Protein content of the mitochondrial fraction of lactate-treated human HCT116 colon carcinoma cells (rows 1–150 of 2717)

HCT116 colon carcinoma cells were grown with 25 mM sodium lactate for 48 hours to raise protein lactylation. Mitochondria were then isolated with a commercial mitochondria/nuclei kit. The unenriched mitochondrial protein was profiled by label-free mass spectrometry.

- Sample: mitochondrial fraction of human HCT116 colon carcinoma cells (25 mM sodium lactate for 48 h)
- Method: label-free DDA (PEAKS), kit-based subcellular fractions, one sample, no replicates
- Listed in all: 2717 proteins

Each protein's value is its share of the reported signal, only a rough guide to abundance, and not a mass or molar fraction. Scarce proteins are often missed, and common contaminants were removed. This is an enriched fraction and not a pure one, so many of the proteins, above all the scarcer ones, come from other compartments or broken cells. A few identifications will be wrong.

ATP synthase F(1) complex subunit beta, mitochondrial (ATP5F1B) [P06576]: 110000 ppm, known location: mitochondrion; ATP synthase F(1) complex subunit alpha, mitochondrial (ATP5F1A) [P25705]: 65000 ppm, known location: mitochondrion and cell membrane; Prohibitin 1 (PHB1) [P35232]: 31000 ppm, known location: mitochondrion and nucleus; Non-selective voltage-gated ion channel VDAC1 (VDAC1) [P21796]: 27000 ppm, known location: mitochondrion and cell membrane; Non-selective voltage-gated ion channel VDAC2 (VDAC2) [P45880]: 22000 ppm, known location: mitochondrion and membrane; Prohibitin-2 (PHB2) [Q99623]: 20000 ppm, known location: mitochondrion and cytoplasm; Cytochrome b-c1 complex subunit 1, mitochondrial (UQCRC1) [P31930]: 18000 ppm, known location: mitochondrion; Cytochrome b-c1 complex subunit 2, mitochondrial (UQCRC2) [P22695]: 13000 ppm, known location: mitochondrion; Cytochrome b5 type B (CYB5B) [O43169]: 13000 ppm, known location: mitochondrion; MICOS complex subunit MIC60 (IMMT) [Q16891]: 12000 ppm, known location: mitochondrion; ATP synthase peripheral stalk subunit d, mitochondrial (ATP5PD) [O75947]: 11000 ppm, known location: mitochondrion; Elongation factor 1-alpha 1 (EEF1A1) [P68104]: 11000 ppm, known location: cytoplasm and nucleus; ATP synthase peripheral stalk subunit OSCP, mitochondrial (ATP5PO) [P48047]: 10000 ppm, known location: mitochondrion; 60 kDa heat shock protein, mitochondrial (HSPD1) [P10809]: 9700 ppm, known location: mitochondrion; Cytochrome c oxidase subunit 5A, mitochondrial (COX5A) [P20674]: 9500 ppm, known location: mitochondrion; Solute carrier family 25 member 3 (SLC25A3) [Q00325]: 9200 ppm, known location: mitochondrion; ATP synthase F(1) complex subunit delta, mitochondrial (ATP5F1D) [P30049]: 8800 ppm, known location: mitochondrion; ADP/ATP translocase 2 (SLC25A5) [P05141]: 8400 ppm, known location: mitochondrion and membrane; Non-selective voltage-gated ion channel VDAC3 (VDAC3) [Q9Y277]: 7700 ppm, known location: mitochondrion and membrane; Stomatin-like protein 2, mitochondrial (STOML2) [Q9UJZ1]: 7600 ppm, known location: cell membrane and mitochondrion.
Mitochondrial import receptor subunit TOM40 homolog (TOMM40) [O96008]: 7500 ppm, known location: mitochondrion; Cytochrome c oxidase subunit 2 (MT-CO2) [P00403]: 7000 ppm, known location: mitochondrion; Cytochrome c1, heme protein, mitochondrial (CYC1) [P08574]: 6700 ppm, known location: mitochondrion; ATP synthase F(1) complex subunit gamma, mitochondrial (ATP5F1C) [P36542]: 6600 ppm, known location: mitochondrion; Glycerol-3-phosphate dehydrogenase, mitochondrial (GPD2) [P43304]: 6500 ppm, known location: mitochondrion; Cytochrome c oxidase subunit 5B, mitochondrial (COX5B) [P10606]: 6500 ppm, known location: mitochondrion; ATP synthase peripheral stalk subunit b, mitochondrial (ATP5PB) [P24539]: 6400 ppm, known location: mitochondrion; Sideroflexin-1 (SFXN1) [Q9H9B4]: 6000 ppm, known location: mitochondrion; Calnexin (CANX) [P27824]: 5500 ppm, known location: endoplasmic reticulum and mitochondrion; Mitochondrial proton/calcium exchanger protein (LETM1) [O95202]: 5300 ppm, known location: mitochondrion; NADH-ubiquinone oxidoreductase 75 kDa subunit, mitochondrial (NDUFS1) [P28331]: 5300 ppm, known location: mitochondrion; Fatty acid synthase (FASN) [P49327]: 5300 ppm, known location: cytoplasm and melanosome; Mitochondrial import receptor subunit TOM70 (TOMM70) [O94826]: 4900 ppm, known location: mitochondrion; Succinate dehydrogenase [ubiquinone] flavoprotein subunit, mitochondrial (SDHA) [P31040]: 4700 ppm, known location: mitochondrion; Cytochrome c oxidase subunit 6B1 (COX6B1) [P14854]: 4600 ppm, known location: mitochondrion; Cytochrome c oxidase subunit 6A1, mitochondrial (COX6A1) [P12074]: 4500 ppm, known location: mitochondrion; Cytochrome c oxidase subunit 4 isoform 1, mitochondrial (COX4I1) [P13073]: 4400 ppm, known location: mitochondrion; Heterogeneous nuclear ribonucleoprotein K (HNRNPK) [P61978]: 4300 ppm, known location: cytoplasm and nucleus; Complement component 1 Q subcomponent-binding protein, mitochondrial (C1QBP) [Q07021]: 4200 ppm, known location: mitochondrion and nucleus; Cytochrome b-c1 complex subunit Rieske, mitochondrial (UQCRFS1) [P47985]: 4100 ppm, known location: mitochondrion.
Endoplasmic reticulum chaperone BiP (HSPA5) [P11021]: 4000 ppm, known location: endoplasmic reticulum and melanosome; Elongation factor Tu, mitochondrial (TUFM) [P49411]: 4000 ppm, known location: mitochondrion; Mitochondrial import receptor subunit TOM22 homolog (TOMM22) [Q9NS69]: 3800 ppm, known location: mitochondrion; ATP synthase F(0) complex subunit g, mitochondrial (ATP5MG) [O75964]: 3800 ppm, known location: mitochondrion; ATP synthase peripheral stalk subunit F6, mitochondrial (ATP5PF) [P18859]: 3600 ppm, known location: mitochondrion; Heat shock protein HSP 90-beta (HSP90AB1) [P08238]: 3600 ppm, known location: cytoplasm and melanosome; Tricarboxylate transport protein, mitochondrial (SLC25A1) [P53007]: 3600 ppm, known location: mitochondrion; Mitochondrial inner membrane m-AAA protease component AFG3L2 (AFG3L2) [Q9Y4W6]: 3600 ppm, known location: mitochondrion; OCIA domain-containing protein 1 (OCIAD1) [Q9NX40]: 3500 ppm, known location: endosome; Serine/threonine-protein phosphatase PGAM5, mitochondrial (PGAM5) [Q96HS1]: 3300 ppm, known location: mitochondrion; Cytochrome b-c1 complex subunit 6, mitochondrial (UQCRH) [P07919]: 3200 ppm, known location: mitochondrion; Leucine-rich PPR motif-containing protein, mitochondrial (LRPPRC) [P42704]: 3100 ppm, known location: mitochondrion and nucleus; Elongation factor 2 (EEF2) [P13639]: 3100 ppm, known location: cytoplasm and nucleus; Peroxiredoxin-1 (PRDX1) [Q06830]: 3100 ppm, known location: cytoplasm and melanosome; Trifunctional enzyme subunit alpha, mitochondrial (HADHA) [P40939]: 3100 ppm, known location: mitochondrion; Keratin, type II cytoskeletal 8 (KRT8) [P05787]: 3000 ppm, known location: cytoplasm and nucleus; Cytochrome b-c1 complex subunit 7 (UQCRB) [P14927]: 2900 ppm, known location: mitochondrion; Glyceraldehyde-3-phosphate dehydrogenase (GAPDH) [P04406]: 2900 ppm, known location: cytoplasm and cytosol; NADH dehydrogenase [ubiquinone] flavoprotein 1, mitochondrial (NDUFV1) [P49821]: 2800 ppm, known location: mitochondrion; Dolichyl-diphosphooligosaccharide--protein glycosyltransferase subunit 1 (RPN1) [P04843]: 2800 ppm, known location: endoplasmic reticulum and melanosome.
Mitochondrial carrier homolog 2 (MTCH2) [Q9Y6C9]: 2500 ppm, known location: mitochondrion; Acylglycerol kinase, mitochondrial (AGK) [Q53H12]: 2500 ppm, known location: mitochondrion; NADH dehydrogenase [ubiquinone] iron-sulfur protein 2, mitochondrial (NDUFS2) [O75306]: 2400 ppm, known location: mitochondrion; Stress-70 protein, mitochondrial (HSPA9) [P38646]: 2400 ppm, known location: mitochondrion and nucleus; Poly [ADP-ribose] polymerase 1 (PARP1) [P09874]: 2400 ppm, known location: chromosome and nucleus; Golgi apparatus protein 1 (GLG1) [Q92896]: 2300 ppm, known location: Golgi and cytoplasm; Protocadherin Fat 1 (FAT1) [Q14517]: 2300 ppm, known location: cell membrane and nucleus; Mitochondrial 2-oxoglutarate/malate carrier protein (SLC25A11) [Q02978]: 2300 ppm, known location: mitochondrion; Leucine-rich repeat-containing protein 59 (LRRC59) [Q96AG4]: 2200 ppm, known location: microsome membrane and endoplasmic reticulum; ATP synthase F(0) complex subunit f, mitochondrial (ATP5MF) [P56134]: 2200 ppm, known location: mitochondrion; ATP synthase F(0) complex subunit 8 (MT-ATP8) [P03928]: 2200 ppm, known location: mitochondrion; ATP synthase F(0) complex subunit e, mitochondrial (ATP5ME) [P56385]: 2200 ppm, known location: mitochondrion; Sorting and assembly machinery component 50 homolog (SAMM50) [Q9Y512]: 2200 ppm, known location: mitochondrion and cytoplasm; NADH dehydrogenase [ubiquinone] 1 alpha subcomplex subunit 10, mitochondrial (NDUFA10) [O95299]: 2100 ppm, known location: mitochondrion; Apoptosis-inducing factor 1, mitochondrial (AIFM1) [O95831]: 2100 ppm, known location: mitochondrion and cytoplasm; Dolichyl-diphosphooligosaccharide--protein glycosyltransferase subunit 2 (RPN2) [P04844]: 2100 ppm, known location: endoplasmic reticulum; Metaxin-2 (MTX2) [O75431]: 2100 ppm, known location: mitochondrion; Trifunctional enzyme subunit beta, mitochondrial (HADHB) [P55084]: 2100 ppm, known location: mitochondrion and endoplasmic reticulum; DNA-dependent protein kinase catalytic subunit (PRKDC) [P78527]: 2100 ppm, known location: nucleus and nucleolus; Heat shock cognate 71 kDa protein (HSPA8) [P11142]: 2100 ppm, known location: cytoplasm and melanosome.
Glutathione S-transferase 3, mitochondrial (MGST3) [O14880]: 2000 ppm, known location: mitochondrion; NADH dehydrogenase [ubiquinone] 1 beta subcomplex subunit 10 (NDUFB10) [O96000]: 2000 ppm, known location: mitochondrion; Myosin-9 (MYH9) [P35579]: 2000 ppm, known location: cytoplasm and cytoskeleton; Cytochrome c oxidase subunit 6C (COX6C) [P09669]: 1900 ppm, known location: mitochondrion; Mitochondrial adenyl nucleotide antiporter SLC25A24 (SLC25A24) [Q6NUK1]: 1900 ppm, known location: mitochondrion; Heat shock protein HSP 90-alpha (HSP90AA1) [P07900]: 1900 ppm, known location: nucleus and cytoplasm; X-ray repair cross-complementing protein 5 (XRCC5) [P13010]: 1900 ppm, known location: nucleus and nucleolus; Desmoplakin (DSP) [P15924]: 1900 ppm, known location: cell junction and desmosome; MICOS complex subunit MIC19 (CHCHD3) [Q9NX63]: 1900 ppm, known location: mitochondrion and cytoplasm; Keratin, type I cytoskeletal 19 (KRT19) [P08727]: 1900 ppm; NADH dehydrogenase [ubiquinone] 1 alpha subcomplex subunit 9, mitochondrial (NDUFA9) [Q16795]: 1900 ppm, known location: mitochondrion; NADH dehydrogenase [ubiquinone] 1 alpha subcomplex subunit 8 (NDUFA8) [P51970]: 1800 ppm, known location: mitochondrion; NADH dehydrogenase [ubiquinone] iron-sulfur protein 3, mitochondrial (NDUFS3) [O75489]: 1800 ppm, known location: mitochondrion; Cytochrome c oxidase subunit 7A2, mitochondrial (COX7A2) [P14406]: 1800 ppm, known location: mitochondrion; NADH dehydrogenase [ubiquinone] 1 beta subcomplex subunit 9 (NDUFB9) [Q9Y6M9]: 1800 ppm, known location: mitochondrion; ATPase family AAA domain-containing protein 3A (ATAD3A) [Q9NVI7]: 1800 ppm, known location: mitochondrion; Basement membrane-specific heparan sulfate proteoglycan core protein (HSPG2) [P98160]: 1800 ppm, known location: secreted and extracellular space; Oxygen-dependent coproporphyrinogen-III oxidase, mitochondrial (CPOX) [P36551]: 1700 ppm, known location: mitochondrion; Histone H3.2 (H3C15) [Q71DI3]: 1700 ppm, known location: nucleus and chromosome; NADH-cytochrome b5 reductase 3 (CYB5R3) [P00387]: 1700 ppm, known location: endoplasmic reticulum and mitochondrion.
Carnitine O-palmitoyltransferase 1, liver isoform (CPT1A) [P50416]: 1700 ppm, known location: mitochondrion; DnaJ homolog subfamily C member 11 (DNAJC11) [Q9NVH1]: 1600 ppm, known location: mitochondrion; Mitochondrial glutamate carrier 1 (SLC25A22) [Q9H936]: 1600 ppm, known location: mitochondrion; Cytochrome c oxidase subunit NDUFA4 (NDUFA4) [O00483]: 1600 ppm, known location: mitochondrion; Mitochondrial dicarboxylate carrier (SLC25A10) [Q9UBX3]: 1600 ppm, known location: mitochondrion; Hexokinase-1 (HK1) [P19367]: 1500 ppm, known location: mitochondrion and cytoplasm; Actin, alpha cardiac muscle 1 (ACTC1) [P68032]: 1500 ppm, known location: cytoplasm and cytoskeleton; Long-chain-fatty-acid--CoA ligase 5 (ACSL5) [Q9ULC5]: 1500 ppm, known location: mitochondrion and endoplasmic reticulum; Large ribosomal subunit protein bL12m (MRPL12) [P52815]: 1500 ppm, known location: mitochondrion; Dolichyl-diphosphooligosaccharide--protein glycosyltransferase 48 kDa subunit (DDOST) [P39656]: 1500 ppm, known location: endoplasmic reticulum; Amine oxidase [flavin-containing] B (MAOB) [P27338]: 1500 ppm, known location: mitochondrion; FAS-associated factor 2 (FAF2) [Q96CS3]: 1400 ppm, known location: cytoplasm and lipid droplet; Keratin, type I cytoskeletal 18 (KRT18) [P05783]: 1400 ppm, known location: nucleus and cytoplasm; NADH dehydrogenase [ubiquinone] 1 alpha subcomplex subunit 13 (NDUFA13) [Q9P0J0]: 1400 ppm, known location: mitochondrion and nucleus; Histone H3.1 (H3C1) [P68431]: 1400 ppm, known location: nucleus and chromosome; Transketolase (TKT) [P29401]: 1400 ppm; NADH dehydrogenase [ubiquinone] flavoprotein 2, mitochondrial (NDUFV2) [P19404]: 1400 ppm, known location: mitochondrion; Malate dehydrogenase, mitochondrial (MDH2) [P40926]: 1400 ppm, known location: mitochondrion; Large ribosomal subunit protein uL4 (RPL4) [P36578]: 1400 ppm, known location: cytoplasm; Pyruvate kinase PKM (PKM) [P14618]: 1300 ppm, known location: cytoplasm and nucleus.
Histone H2B type F-S (H2BC12L) [P57053]: 1300 ppm, known location: nucleus and chromosome; Histone H2B type 1-M (H2BC14) [Q99879]: 1300 ppm, known location: nucleus and chromosome; Plectin (PLEC) [Q15149]: 1300 ppm, known location: cytoplasm and cytoskeleton; Neuroblast differentiation-associated protein AHNAK (AHNAK) [Q09666]: 1300 ppm, known location: nucleus; Sulfide:quinone oxidoreductase, mitochondrial (SQOR) [Q9Y6N5]: 1300 ppm, known location: mitochondrion; Tubulin beta chain (TUBB) [P07437]: 1200 ppm, known location: cytoplasm and cytoskeleton; Protein NipSnap homolog 1 (NIPSNAP1) [Q9BPW8]: 1200 ppm, known location: mitochondrion; Cytochrome b-c1 complex subunit 8 (UQCRQ) [O14949]: 1200 ppm, known location: mitochondrion; Metaxin-1 (MTX1) [Q13505]: 1200 ppm, known location: membrane and mitochondrion; Integrin beta-1 (ITGB1) [P05556]: 1200 ppm, known location: cell membrane and cell projection; Succinate dehydrogenase [ubiquinone] iron-sulfur subunit, mitochondrial (SDHB) [P21912]: 1200 ppm, known location: mitochondrion; ADP/ATP translocase 3 (SLC25A6) [P12236]: 1200 ppm, known location: mitochondrion and membrane; NADH dehydrogenase [ubiquinone] 1 alpha subcomplex subunit 5 (NDUFA5) [Q16718]: 1100 ppm, known location: mitochondrion; Heterogeneous nuclear ribonucleoprotein M (HNRNPM) [P52272]: 1100 ppm, known location: nucleus and nucleolus; Peptidyl-tRNA hydrolase 2, mitochondrial (PTRH2) [Q9Y3E5]: 1100 ppm, known location: mitochondrion; Peptidyl-prolyl cis-trans isomerase A (PPIA) [P62937]: 1100 ppm, known location: cytoplasm and secreted; Ras-related protein Rab-7a (RAB7A) [P51149]: 1100 ppm, known location: cytoplasmic vesicle and phagosome membrane; Thioredoxin-dependent peroxide reductase, mitochondrial (PRDX3) [P30048]: 1100 ppm, known location: mitochondrion and cytoplasm; Sarcoplasmic/endoplasmic reticulum calcium ATPase 2 (ATP2A2) [P16615]: 1100 ppm, known location: endoplasmic reticulum and sarcoplasmic reticulum membrane; OCIA domain-containing protein 2 (OCIAD2) [Q56VL3]: 1100 ppm, known location: endosome and mitochondrion.
Inositol 1,4,5-trisphosphate-gated calcium channel ITPR3 (ITPR3) [Q14573]: 1100 ppm, known location: endoplasmic reticulum and cytoplasmic vesicle; ATPase family AAA domain-containing protein 3B (ATAD3B) [Q5T9A4]: 1100 ppm, known location: mitochondrion; Sodium/potassium-transporting ATPase subunit alpha-1 (ATP1A1) [P05023]: 1000 ppm, known location: cell membrane and basolateral cell membrane; Glucose-6-phosphate isomerase (GPI) [P06744]: 1000 ppm, known location: cytoplasm and secreted; Complex I assembly factor ACAD9, mitochondrial (ACAD9) [Q9H845]: 1000 ppm, known location: mitochondrion; Outer mitochondrial transmembrane helix translocase (ATAD1) [Q8NBU5]: 1000 ppm, known location: mitochondrion and peroxisome; Aspartyl/asparaginyl beta-hydroxylase (ASPH) [Q12797]: 1000 ppm, known location: endoplasmic reticulum and sarcoplasmic reticulum membrane; Heterogeneous nuclear ribonucleoprotein U (HNRNPU) [Q00839]: 1000 ppm, known location: nucleus and chromosome; Cytochrome c oxidase subunit 1 (MT-CO1) [P00395]: 1000 ppm, known location: mitochondrion; Dihydrolipoyllysine-residue acetyltransferase component of pyruvate dehydrogenase complex, mitochondrial (DLAT) [P10515]: 1000 ppm, known location: mitochondrion.

The alpha and beta subunits of the ATP synthase F1 head head the list. They are followed by prohibitins, VDAC channels, complex III and IV subunits, the MICOS protein MIC60 and the TOM import machinery, a typical mitochondrial profile. The ER proteins calnexin and BiP, fatty acid synthase and hnRNP K are also present, so the fraction carries some ER, cytosol and nuclear material.